== PC 39:4 ==

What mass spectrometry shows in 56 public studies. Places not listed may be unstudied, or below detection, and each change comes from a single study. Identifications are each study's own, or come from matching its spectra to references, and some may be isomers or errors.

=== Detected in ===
blood plasma (Homo sapiens)	15 studies
liver (Mus musculus)	6 studies
blood plasma (Rattus norvegicus)	4 studies
kidney (Mus musculus)	3 studies
skeletal muscle (Mus musculus)	3 studies
sciatic nerve (Mus musculus)	3 studies
cerebral cortex (Mus musculus)	3 studies
heart (Mus musculus)	3 studies
blood serum (Homo sapiens)	2 studies
blood plasma (Mus musculus)	2 studies
basal ganglia (Mus musculus)	2 studies
cerebellum (Mus musculus)	2 studies
hippocampus (Mus musculus)	2 studies
hypothalamus (Mus musculus)	2 studies
medulla (Mus musculus)	2 studies
midbrain (Mus musculus)	2 studies
olfactory bulb (Mus musculus)	2 studies
pons (Mus musculus)	2 studies
thalamus (Mus musculus)	2 studies
lung airways (Mus musculus)	2 studies
blood serum (Mus musculus)	2 studies
lung (Mus musculus)	2 studies
skeletal muscle (Danio rerio)	1 study
Huh7 cells (Homo sapiens)	1 study
K562 cells (Homo sapiens)	1 study
prostate (Homo sapiens)	1 study
22Rv1 cells (Homo sapiens)	1 study
umbilical cord blood plasma (Homo sapiens)	1 study
cord blood plasma (Homo sapiens)	1 study
superior frontal grey matter (Homo sapiens)	1 study
superior frontal white matter (Homo sapiens)	1 study
superior parietal grey matter (Homo sapiens)	1 study
superior parietal white matter (Homo sapiens)	1 study
A375 cells (Homo sapiens)	1 study
MIA PaCa-2 cells (Homo sapiens)	1 study
adrenal gland (Mus musculus)	1 study
brown adipose tissue (Mus musculus)	1 study
ear skin (Mus musculus)	1 study
small intestine (Mus musculus)	1 study
retina (Mus musculus)	1 study
dorsal root ganglion (Mus musculus)	1 study
epididymal adipose tissue (Mus musculus)	1 study
blood serum (Mus musculus with Toxoplasma gondii)	1 study
lung (Mus musculus with Mycobacterium tuberculosis)	1 study
mPDAC1 cells (Mus musculus)	1 study
pancreatic cancer cells (Mus musculus)	1 study
brain (Mus musculus)	1 study
CD8+ T cells (Mus musculus)	1 study
supraspinatus muscle (Rattus norvegicus)	1 study
distal colon (Rattus norvegicus)	1 study
blood serum (Rattus norvegicus)	1 study
hippocampus (Rattus norvegicus)	1 study
gastrocnemius muscle (Rattus norvegicus)	1 study
heart (Rattus norvegicus)	1 study
kidney (Rattus norvegicus)	1 study
lung (Rattus norvegicus)	1 study
liver (Rattus norvegicus)	1 study

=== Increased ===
mouse pancreatic ductal adenocarcinoma mPDAC1 cells cultured in tumor interstitial fluid medium (TIFM); alpha-eleostearic acid (50 uM, 24 h) vs vehicle, in TIFM: 2.6× (n=3)
white adipose tissue of adult male F344 rats; 8 weeks of endurance training vs sedentary control: 1.6× (n=5)

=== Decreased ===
maternal blood plasma from pregnant women; delivery vs first trimester: 1.6× (n=56)
blood plasma of B16F10 melanoma-bearing C57BL/6 mice; SCD inhibitor CAY10566 vs vehicle, both on low oleic acid diet: 3.3× (n=6)
brown adipose tissue of 8-10 week old male C57BL/6J mice; Fads2 knockout vs wild type: 4.2× (n=3)
ear skin of 8-10 week old male C57BL/6J mice; Fads2 knockout vs wild type: 3.1× (n=3)
heart of 75-day-old mice; high fat diet vs control diet, in CHCHD10 S55L heterozygous mice: 1.8× (n=8)
liver of 8-10 week old male C57BL/6J mice; Fads2 knockout vs wild type: 3× (n=3)
liver of female fat-1 transgenic mice fed a high-fat diet; ethanol binge (5 g/kg, 9 h) vs saline, fat-1 mice on a high-fat diet: 2× (n=7)
skeletal muscle of 8-10 week old male C57BL/6J mice; Fads2 knockout vs wild type: 2× (n=3)
small intestine of 8-10 week old male C57BL/6J mice; Fads2 knockout vs wild type: 4.6× (n=3)
left supraspinatus muscle of rats; 60 days after rotator cuff tear vs before tear: 2× (n=5)

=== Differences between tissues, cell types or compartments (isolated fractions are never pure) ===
brain regions of 92-week-old wild-type C57BL/6N mice; cerebellum vs cerebral cortex: 1.7× lower (n=16)